Oryza sativa MT-CYB Cytochrome b [P0C524]

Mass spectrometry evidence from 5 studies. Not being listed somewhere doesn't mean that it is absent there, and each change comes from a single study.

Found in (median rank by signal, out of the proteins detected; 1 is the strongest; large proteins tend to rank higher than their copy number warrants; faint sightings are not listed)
• seed	#1200 of 6000 (1 study)
• leaf	#2300 of 7700 (4 studies, 820 to 3600)
• shoot	#2000 of 4300 (1 study)
• shoot (Oryza sativa with Rhizoctonia solani)	#2200 of 4300 (1 study)